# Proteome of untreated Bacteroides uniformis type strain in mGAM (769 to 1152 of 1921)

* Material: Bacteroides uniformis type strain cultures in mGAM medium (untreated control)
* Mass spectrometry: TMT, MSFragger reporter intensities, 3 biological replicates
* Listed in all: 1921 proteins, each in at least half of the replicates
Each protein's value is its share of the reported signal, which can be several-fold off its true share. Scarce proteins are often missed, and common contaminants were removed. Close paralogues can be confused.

rank,gene,description,abundance (ppm)
769,trmB,tRNA (guanine-N(7)-)-methyltransferase,160
770,BACUNI_02386,FAD-binding protein,160
771,BACUNI_01949,AMP-binding enzyme,160
772,thyA,Thymidylate synthase,160
773,BACUNI_03613,Trk system potassium uptake protein TrkA,160
774,sdhC,"Succinate dehydrogenase cytochrome B subunit, b558 family",160
775,BACUNI_01701,Glycerol-3-phosphate dehydrogenase,150
776,BACUNI_03865,"Penicillin-binding protein, transpeptidase domain protein",150
777,BACUNI_00717,"Alpha amylase, catalytic domain protein",150
778,BACUNI_03281,Alkaline phosphatase family protein,150
779,BACUNI_01987,von Willebrand factor type A domain protein,150
780,BACUNI_01963,"HAD hydrolase, family IA, variant 3",150
781,BACUNI_03467,Lipoprotein,150
782,BACUNI_03270,Tetratricopeptide repeat protein,150
783,BACUNI_04137,DNA topoisomerase (ATP-hydrolyzing),150
784,BACUNI_00835,Creatinase,150
785,yqeV,tRNA methylthiotransferase YqeV,150
786,BACUNI_01139,Beta-eliminating lyase,150
787,BACUNI_03258,Sporulation and cell division repeat protein,150
788,BACUNI_00960,Outer membrane protein beta-barrel domain-containing protein,150
789,BACUNI_03760,Copper-exporting ATPase,150
790,BACUNI_01429,DUF3805 domain-containing protein,150
791,raiA,Ribosomal subunit interface protein,150
792,BACUNI_00572,"Linear amide C-N hydrolase, choloylglycine hydrolase family protein",150
793,BACUNI_03982,Inositol-1-monophosphatase,150
794,BACUNI_01457,Outer membrane efflux protein,150
795,rbfA,Ribosome-binding factor A,150
796,cobM,Precorrin-4 C(11)-methyltransferase,150
797,BACUNI_00997,GH3 auxin-responsive promoter,140
798,BACUNI_01430,SusD/RagB family nutrient-binding outer membrane lipoprotein,140
799,BACUNI_01177,histidine kinase,140
800,BACUNI_02256,"Glycosyltransferase, group 1 family protein",140
801,ilvB,Acetolactate synthase,140
802,BACUNI_04499,"Glycosyl hydrolase family 2, sugar binding domain protein",140
803,BACUNI_03468,Putative shikimate dehydrogenase,140
804,BACUNI_02833,IstB-like ATP-binding protein,140
805,BACUNI_02240,Cytidylyltransferase,140
806,BACUNI_02026,DUF2148 domain-containing protein,140
807,BACUNI_04201,DUF4861 domain-containing protein,140
808,BACUNI_02011,Putative AMP nucleosidase,140
809,BACUNI_02892,Periplasmic binding protein,140
810,BACUNI_01001,"Phospholipase, patatin family",140
811,BACUNI_02848,"Auxiliary transport protein, membrane fusion protein (MFP) family protein",140
812,BACUNI_04640,Transglutaminase-like protein,140
813,BACUNI_04373,Putative endoribonuclease L-PSP,140
814,BACUNI_01347,DEAD/DEAH box helicase,140
815,BACUNI_04162,Pyridoxamine 5'-phosphate oxidase family protein,140
816,BACUNI_04260,"Efflux transporter, RND family, MFP subunit",140
817,BACUNI_01991,Tetratricopeptide repeat protein,140
818,dapA,4-hydroxy-tetrahydrodipicolinate synthase,140
819,psd,Phosphatidylserine decarboxylase proenzyme,140
820,BACUNI_00197,SusD family protein,140
821,BACUNI_02906,Phosphotransferase enzyme family,140
822,BACUNI_03250,DJ-1 family protein,140
823,argB,Acetylglutamate kinase,140
824,BACUNI_01079,Aldose 1-epimerase,140
825,BACUNI_04611,S4 domain protein,140
826,BACUNI_04723,Outer membrane lipoprotein carrier protein LolA,140
827,BACUNI_01634,Outer membrane efflux protein,140
828,BACUNI_02192,DNA/RNA non-specific endonuclease,140
829,BACUNI_01468,Endonuclease/exonuclease/phosphatase family protein,140
830,BACUNI_02871,HEAT repeat domain-containing protein,140
831,BACUNI_03297,DUF4827 domain-containing protein,140
832,BACUNI_03730,Putative 3-phosphoshikimate 1-carboxyvinyltransferase,140
833,BACUNI_03497,ParA family protein,130
834,BACUNI_01737,Mce/MlaD domain-containing protein,130
835,BACUNI_01441,Single-stranded DNA-binding protein,130
836,BACUNI_00884,Hsp20/alpha crystallin family protein,130
837,BACUNI_01697,Cytidylate kinase-like family protein,130
838,BACUNI_00982,MobA-like NTP transferase domain-containing protein,130
839,BACUNI_01672,Citrate synthase,130
840,BACUNI_00319,"Glycosyl hydrolase, family 43",130
841,BACUNI_00198,SusE outer membrane protein domain-containing protein,130
842,radA,DNA repair protein RadA,130
843,BACUNI_00393,Beta-lactamase,130
844,xth,Exodeoxyribonuclease III,130
845,BACUNI_02577,Nucleotide sugar dehydrogenase,130
846,BACUNI_01322,Putative esterase,130
847,BACUNI_01628,"ABC transporter, ATP-binding protein",130
848,BACUNI_02337,RagB/SusD family nutrient uptake outer membrane protein,130
849,cysQ,"3'(2'),5'-bisphosphate nucleotidase CysQ",130
850,metH,Methionine synthase,130
851,BACUNI_01624,tRNA nucleotidyltransferase/poly(A) polymerase family protein,130
852,lpdA,Dihydrolipoyl dehydrogenase,130
853,BACUNI_00193,Glycosyl hydrolase family 76,130
854,BACUNI_02017,Outer membrane protein beta-barrel domain-containing protein,130
855,BACUNI_01401,SIMPL domain-containing protein,130
856,BACUNI_03007,"ABC transporter, ATP-binding protein",130
857,recN,DNA repair protein RecN,130
858,BACUNI_04608,DUF3276 family protein,130
859,BACUNI_02381,Putative homoserine kinase,130
860,BACUNI_00839,7TM receptor with intracellular HD hydrolase,130
861,BACUNI_02579,Chain length determinant protein,130
862,BACUNI_00707,4Fe-4S binding domain protein,130
863,BACUNI_02288,"ATPase, AAA family",130
864,BACUNI_00265,Peptidyl-prolyl cis-trans isomerase,130
865,BACUNI_03353,histidine kinase,130
866,BACUNI_02637,Glycosidase,120
867,BACUNI_00330,Corrinoid adenosyltransferase,120
868,BACUNI_01632,"Efflux transporter, RND family, MFP subunit",120
869,folE,GTP cyclohydrolase 1,120
870,leuA,2-isopropylmalate synthase,120
871,BACUNI_03464,PhoH family protein,120
872,BACUNI_01414,"Glycosyltransferase, group 2 family protein",120
873,leuD,3-isopropylmalate dehydratase,120
874,BACUNI_01094,"TonB-linked outer membrane protein, SusC/RagA family",120
875,BACUNI_02643,SusD/RagB family nutrient-binding outer membrane lipoprotein,120
876,BACUNI_01597,Starch-binding protein,120
877,BACUNI_01422,DUF4369 domain-containing protein,120
878,BACUNI_01048,Peptidase M16 inactive domain protein,120
879,BACUNI_04032,Histidine kinase,120
880,BACUNI_02632,GumN protein,120
881,BACUNI_01674,Aconitate hydratase A,120
882,BACUNI_04367,Pyridoxal phosphate homeostasis protein,120
883,BACUNI_00479,Flavin reductase like domain-containing protein,120
884,BACUNI_02626,"Lipid kinase, YegS/Rv2252/BmrU family",120
885,BACUNI_02429,"Outer membrane protein, OMP85 family",120
886,BACUNI_01684,UPF0597 protein BACUNI_01684,120
887,BACUNI_00312,FimB/Mfa2 family fimbrial subunit,120
888,BACUNI_00670,Tat pathway signal sequence domain protein,120
889,BACUNI_01489,"TonB-linked outer membrane protein, SusC/RagA family",120
890,dtd,D-aminoacyl-tRNA deacylase,120
891,BACUNI_04188,ATPase domain-containing protein,120
892,BACUNI_04549,Putative beta-lactamase-inhibitor-like PepSY-like domain-containing protein,120
893,BACUNI_03872,Cell division protein FtsQ,120
894,tgt,Queuine tRNA-ribosyltransferase,120
895,BACUNI_01428,"ABC transporter, ATP-binding protein",120
896,BACUNI_02727,Response regulator receiver domain protein,120
897,BACUNI_02896,Trypsin and protease inhibitor,120
898,czcA,"Heavy metal efflux pump, CzcA family",110
899,BACUNI_01950,Putative potassium/proton antiporter,110
900,BACUNI_03126,Hydrolase,110
901,BACUNI_04673,DUF4831 family protein,110
902,BACUNI_01573,O-GlcNAcase BT_4395,110
903,BACUNI_01524,site-specific DNA-methyltransferase (adenine-specific),110
904,BACUNI_01804,DUF2764 domain-containing protein,110
905,BACUNI_02847,Outer membrane efflux protein,110
906,BACUNI_00392,Beta-lactamase,110
907,BACUNI_02321,Lipoprotein,110
908,BACUNI_03537,"Aminotransferase, class I/II",110
909,BACUNI_03984,Lipoprotein,110
910,BACUNI_03847,Outer membrane protein beta-barrel domain-containing protein,110
911,folA,Dihydrofolate reductase,110
912,BACUNI_04283,Putative glutamate/gamma-aminobutyrate antiporter,110
913,BACUNI_02057,Phenylacetate-coenzyme A ligase,110
914,BACUNI_03776,DUF4843 domain-containing protein,110
915,BACUNI_00579,UDP-glucuronate decarboxylase,110
916,BACUNI_00681,Putative RNA polymerase-binding protein DksA,110
917,BACUNI_01321,HlyC/CorC family transporter,110
918,BACUNI_04724,FtsK/SpoIIIE family protein,110
919,BACUNI_04548,L-serine dehydratase,110
920,BACUNI_04679,Lipopolysaccharide-assembly,110
921,BACUNI_00199,Glycosyl hydrolase family 76,110
922,BACUNI_03792,"Transcriptional regulator, DeoR family",110
923,BACUNI_03534,Glycosyl hydrolase family 3 C-terminal domain protein,110
924,BACUNI_04421,DUF4251 domain-containing protein,110
925,BACUNI_03978,"Kinase, PfkB family",110
926,BACUNI_00959,FG-GAP repeat protein,110
927,BACUNI_03280,Endonuclease/exonuclease/phosphatase family protein,110
928,sufE,Fe-S metabolism associated domain protein,110
929,BACUNI_03666,CobQ/CobB/MinD/ParA nucleotide binding domain protein,110
930,BACUNI_00211,Beta-lactamase,110
931,BACUNI_00410,GntR family transcriptional regulator,110
932,BACUNI_04153,"Acyl-CoA thioester hydrolase, YbgC/YbaW family",110
933,BACUNI_04093,"Glycosyltransferase, group 1 family protein",110
934,gmhA,Phosphoheptose isomerase,110
935,BACUNI_01224,Phosphate-selective porin O and P,110
936,BACUNI_04277,"Peptidase, M23 family",100
937,BACUNI_03641,LAO/AO transport system ATPase,100
938,BACUNI_02058,Indolepyruvate oxidoreductase subunit beta,100
939,BACUNI_00163,"TonB-linked outer membrane protein, SusC/RagA family",100
940,BACUNI_03849,Peptidase dimerization domain protein,100
941,proB,Glutamate 5-kinase,100
942,BACUNI_01653,IgA Peptidase M64,100
943,BACUNI_00559,Amino acid/peptide transporter,100
944,BACUNI_01988,von Willebrand factor type A domain protein,100
945,BACUNI_02442,"Transcriptional regulator, TetR family",100
946,BACUNI_03082,"Oxidoreductase, NAD-binding domain protein",100
947,hydG,Iron-only hydrogenase maturation rSAM protein HydG,100
948,hisC,Histidinol-phosphate aminotransferase,100
949,BACUNI_04033,Putative uracil phosphoribosyltransferase,100
950,BACUNI_02944,"Oligopeptide transporter, OPT family",100
951,infA,Translation initiation factor IF-1,100
952,BACUNI_04517,Six-hairpin glycosidase,100
953,fucO,Lactaldehyde reductase,100
954,BACUNI_01986,Protein BatD,100
955,BACUNI_02018,Putative carbohydrate metabolism domain-containing protein,100
956,BACUNI_00478,Fe-S oxidoreductase,100
957,BACUNI_04553,DUF4738 domain-containing protein,99
958,BACUNI_02244,Nucleotidyl transferase,99
959,BACUNI_01518,DUF262 domain-containing protein,99
960,pflA,Pyruvate formate-lyase-activating enzyme,99
961,hsdR,Type I restriction enzyme endonuclease subunit,99
962,BACUNI_00953,"Oxidoreductase, NAD-binding domain protein",99
963,BACUNI_01595,"Alpha amylase, catalytic domain protein",99
964,BACUNI_03401,"Glycosyltransferase, group 1 family protein",99
965,BACUNI_01241,Arylsulfatase,99
966,BACUNI_03350,Beta-galactosidase,99
967,rdgB,dITP/XTP pyrophosphatase,98
968,BACUNI_04384,Putative hydrolase,98
969,BACUNI_02296,Sigma-70 region 2,98
970,udk,Uridine kinase,98
971,BACUNI_02933,"Linear amide C-N hydrolase, choloylglycine hydrolase family protein",97
972,BACUNI_01166,AAA domain-containing protein,97
973,BACUNI_02224,Heavy metal translocating P-type ATPase,97
974,BACUNI_00509,"Putative ATP synthase F0, A subunit",96
975,BACUNI_04498,Gylcosyl hydrolase 115 C-terminal domain-containing protein,96
976,BACUNI_02937,Periplasmic binding protein,95
977,nqrB,Na(+)-translocating NADH-quinone reductase subunit B,95
978,BACUNI_03249,TonB family domain protein,95
979,BACUNI_00840,SoxR reducing system RseC family protein,95
980,BACUNI_00453,Rhodanese-like protein,95
981,BACUNI_03288,Sua5/YciO/YrdC/YwlC family protein,95
982,BACUNI_03670,RelA/SpoT family protein,95
983,BACUNI_01495,Calcium-binding protein P,94
984,BACUNI_00164,SusD family protein,94
985,nusG,Transcription termination/antitermination protein NusG,94
986,BACUNI_02893,TonB-dependent receptor,94
987,BACUNI_01654,"Acetyltransferase, GNAT family",94
988,BACUNI_04187,Sialate O-acetylesterase domain-containing protein,94
989,dut,Deoxyuridine 5'-triphosphate nucleotidohydrolase,93
990,BACUNI_01005,Putative phenylacetic acid degradation protein PaaD,93
991,BACUNI_02784,NAD dependent epimerase/dehydratase family protein,93
992,hisF,Imidazole glycerol phosphate synthase subunit HisF,93
993,BACUNI_00602,ATPase AAA-type core domain-containing protein,93
994,BACUNI_02873,Outer membrane insertion signal domain protein,93
995,fucI,L-fucose isomerase,92
996,maf,dTTP/UTP pyrophosphatase,92
997,BACUNI_01399,Acyltransferase,92
998,BACUNI_01261,Nucleoside phosphorylase domain-containing protein,91
999,BACUNI_03762,Nucleoside 2-deoxyribosyltransferase,91
1000,BACUNI_01200,"Efflux transporter, RND family, MFP subunit",91
1001,BACUNI_02083,Tetratricopeptide repeat protein,91
1002,BACUNI_02073,Transcription termination/antitermination factor NusG,91
1003,BACUNI_01022,"TonB-linked outer membrane protein, SusC/RagA family",90
1004,BACUNI_03405,Cyclic nucleotide-binding domain protein,90
1005,BACUNI_01985,DUF58 domain-containing protein,90
1006,BACUNI_04155,tRNA-dihydrouridine synthase,90
1007,hisE,Histidine biosynthesis bifunctional protein HisIE,90
1008,BACUNI_04238,Putative 8-amino-7-oxononanoate synthase,89
1009,BACUNI_03068,Arylsulfatase,89
1010,BACUNI_04326,NlpC/P60 family protein,89
1011,BACUNI_00574,DNA 3'-5' helicase,89
1012,BACUNI_02248,Bacterial transferase hexapeptide repeat protein,89
1013,BACUNI_03128,ABC-2 type transporter,89
1014,BACUNI_00909,Low molecular weight phosphotyrosine protein phosphatase,89
1015,BACUNI_04580,Cof-like hydrolase,88
1016,BACUNI_03318,TonB-dependent receptor,88
1017,BACUNI_00195,Glycoside hydrolase family 125 protein,88
1018,BACUNI_01968,RelA/SpoT family protein,88
1019,BACUNI_00581,Phosphoadenosine phosphosulfate reductase family protein,87
1020,BACUNI_00405,Outer membrane efflux protein,87
1021,BACUNI_04044,DNA-binding helix-turn-helix protein,87
1022,BACUNI_01542,Nucleotidyl transferase AbiEii/AbiGii toxin family protein,86
1023,BACUNI_00661,"Transporter, major facilitator family protein",86
1024,BACUNI_02204,DUF2971 domain-containing protein,86
1025,aroC,Chorismate synthase,85
1026,BACUNI_02398,"Putative DNA polymerase III, delta' subunit",85
1027,BACUNI_00115,"TonB-linked outer membrane protein, SusC/RagA family",85
1028,tdk,Thymidine kinase,85
1029,pth,Peptidyl-tRNA hydrolase,85
1030,BACUNI_01959,"Efflux ABC transporter, permease protein",85
1031,BACUNI_02280,Oxidoreductase,85
1032,BACUNI_02580,Polysaccharide biosynthesis/export protein,85
1033,BACUNI_00161,DUF2961 domain-containing protein,85
1034,pyrI,Aspartate carbamoyltransferase regulatory chain,84
1035,BACUNI_03850,"Peptidase, M23 family",84
1036,rlmN,Probable dual-specificity RNA methyltransferase RlmN,84
1037,BACUNI_01217,Nitroreductase family protein,84
1038,BACUNI_00438,SRPBCC family protein,84
1039,BACUNI_02028,"Hydrolase, carbon-nitrogen family",84
1040,BACUNI_02080,SusD family protein,83
1041,sulP,Sulfate permease,83
1042,BACUNI_01724,"Glycosyltransferase, group 2 family protein",82
1043,purU,Formyltetrahydrofolate deformylase,82
1044,mnmE,tRNA modification GTPase MnmE,82
1045,BACUNI_01008,SbsA Ig-like domain-containing protein,82
1046,murB,UDP-N-acetylenolpyruvoylglucosamine reductase,82
1047,BACUNI_03317,DUF4249 domain-containing protein,82
1048,BACUNI_00332,DEAD/DEAH box helicase,81
1049,feoB,Ferrous iron transport protein B,81
1050,BACUNI_01054,Tyrosine specific protein phosphatases domain-containing protein,81
1051,BACUNI_00190,Glycoside hydrolase family 97 protein,80
1052,BACUNI_02072,Chain length determinant protein,80
1053,BACUNI_02640,Putative endo-beta-N-acetylglucosaminidase F1,79
1054,BACUNI_01123,DNA alkylation repair protein,79
1055,BACUNI_02097,"Transcriptional regulator, AraC family",79
1056,secG,Protein-export membrane protein SecG,78
1057,gmk,Guanylate kinase,78
1058,BACUNI_02389,TonB-dependent receptor,78
1059,BACUNI_03181,Antitoxin SocA-like Panacea domain-containing protein,78
1060,BACUNI_00605,Histidine kinase/HSP90-like ATPase domain-containing protein,78
1061,BACUNI_04464,4Fe-4S binding domain protein,78
1062,BACUNI_02049,YjbH domain-containing protein,77
1063,BACUNI_01629,Pyridine nucleotide-disulfide oxidoreductase,77
1064,BACUNI_03121,"Transcriptional regulator, BlaI/MecI/CopY family",77
1065,BACUNI_02088,Leucine-rich repeat domain-containing protein,77
1066,BACUNI_01438,Beta-eliminating lyase,77
1067,BACUNI_03627,histidine kinase,77
1068,BACUNI_03139,Glycosyl hydrolase family 3 N-terminal domain protein,77
1069,BACUNI_03462,B3/4 domain protein,77
1070,BACUNI_01830,KDPG and KHG aldolase,77
1071,nfo,Probable endonuclease 4,76
1072,BACUNI_01220,"3-deoxy-D-manno-octulosonate 8-phosphate phosphatase, YrbI family",76
1073,BACUNI_00751,"Efflux transporter, RND family, MFP subunit",76
1074,BACUNI_01239,"ABC transporter, ATP-binding protein",76
1075,BACUNI_00656,FHA domain protein,76
1076,BACUNI_00323,"Glycosyl hydrolase, family 31",76
1077,cysC,Adenylyl-sulfate kinase,76
1078,BACUNI_01128,Putative neutral zinc metallopeptidase,76
1079,BACUNI_02046,Bacterial lipoprotein (DUF940),76
1080,BACUNI_03019,PpiC domain-containing protein,75
1081,BACUNI_00139,"Permease, YjgP/YjgQ family",75
1082,BACUNI_01462,"Sodium ion-translocating decarboxylase, beta subunit",75
1083,BACUNI_03830,Endonuclease/exonuclease/phosphatase domain-containing protein,75
1084,BACUNI_01062,Dipeptidyl-peptidase,75
1085,BACUNI_04381,DUF3127 domain-containing protein,75
1086,metA,Homoserine O-acetyltransferase,75
1087,BACUNI_00260,"FAD linked oxidase, C-terminal domain protein",75
1088,BACUNI_03143,Glycoside hydrolase family 97 protein,74
1089,nnrD,Bifunctional NAD(P)H-hydrate repair enzyme,74
1090,BACUNI_01315,DUF1016 domain-containing protein,74
1091,BACUNI_02609,RloB domain-containing protein,74
1092,BACUNI_01525,ATP-binding protein,74
1093,BACUNI_00174,Response regulator receiver domain protein,74
1094,BACUNI_01543,DUF5063 domain-containing protein,73
1095,BACUNI_04592,DUF4252 domain-containing protein,73
1096,BACUNI_01007,DUF3108 domain-containing protein,73
1097,coaD,Phosphopantetheine adenylyltransferase,73
1098,proC,Pyrroline-5-carboxylate reductase,73
1099,BACUNI_02200,Uncharacterized protein,73
1100,rsmH,Ribosomal RNA small subunit methyltransferase H,73
1101,BACUNI_04320,DUF3868 domain-containing protein,73
1102,BACUNI_02872,HEAT repeat domain-containing protein,73
1103,BACUNI_02015,"Efflux transporter, RND family, MFP subunit",72
1104,aroB,3-dehydroquinate synthase,72
1105,BACUNI_01456,Sigma-54 interaction domain protein,72
1106,BACUNI_01621,Phosphoesterase,72
1107,BACUNI_01357,Aldose 1-epimerase,72
1108,prmA,Ribosomal protein L11 methyltransferase,71
1109,BACUNI_04565,TrkA N-terminal domain protein,71
1110,BACUNI_01859,Transmembrane protein,71
1111,BACUNI_02754,Putative dTDP-4-dehydrorhamnose reductase,71
1112,BACUNI_01663,Polyprenyl synthetase,70
1113,ribH,"6,7-dimethyl-8-ribityllumazine synthase",70
1114,BACUNI_03105,Fe/B12 periplasmic-binding domain-containing protein,70
1115,BACUNI_00609,Uncharacterized protein,70
1116,BACUNI_02172,Bacterial cytochrome ubiquinol oxidase,70
1117,mnmA,tRNA-specific 2-thiouridylase MnmA,70
1118,BACUNI_02319,Aldose 1-epimerase,70
1119,coaBC,Coenzyme A biosynthesis bifunctional protein CoaBC,70
1120,BACUNI_01152,PNPLA domain-containing protein,69
1121,BACUNI_03682,Outer membrane protein beta-barrel domain-containing protein,69
1122,dxs,1-deoxy-D-xylulose-5-phosphate synthase,69
1123,BACUNI_03854,Putative dGTPase,68
1124,BACUNI_02091,Uncharacterized protein,68
1125,BACUNI_03361,RRM domain-containing protein,68
1126,carA,Carbamoyl-phosphate synthase small chain,68
1127,BACUNI_02393,"Peptidase, U32 family",68
1128,priA,Primosomal protein N',68
1129,BACUNI_00575,PD-(D/E)XK endonuclease-like domain-containing protein,68
1130,BACUNI_01522,Type I restriction modification DNA specificity domain-containing protein,67
1131,BACUNI_01198,"RND transporter, HAE1/HME family, permease protein",67
1132,BACUNI_00446,Outer membrane protein,67
1133,BACUNI_01501,Tetratricopeptide repeat protein,67
1134,BACUNI_04252,"Efflux ABC transporter, permease protein",67
1135,BACUNI_02642,Lipoprotein,67
1136,ribF,Riboflavin biosynthesis protein,67
1137,uppS,Isoprenyl transferase,66
1138,BACUNI_00568,ACT domain protein,66
1139,BACUNI_04141,"Transcriptional regulator, AraC family",65
1140,BACUNI_01394,Cold-shock DNA-binding domain protein,65
1141,BACUNI_03578,AAA-ATPase-like domain-containing protein,65
1142,BACUNI_02078,N-acylglucosamine 2-epimerase,65
1143,BACUNI_04324,Transglutaminase-like protein,64
1144,cbiD,Cobalt-precorrin-5B C(1)-methyltransferase,64
1145,hisD,Histidinol dehydrogenase,64
1146,BACUNI_00962,"Alpha-1,2-fucosyltransferase",64
1147,BACUNI_01509,Transmembrane protein,64
1148,mraY,Phospho-N-acetylmuramoyl-pentapeptide-transferase,63
1149,BACUNI_04503,"TonB-linked outer membrane protein, SusC/RagA family",63
1150,BACUNI_02788,UDP-N-acetylglucosamine 2-epimerase,63
1151,BACUNI_04000,"Peptidase, S54 family",63
1152,BACUNI_03142,"Glycosyl hydrolase family 2, sugar binding domain protein",63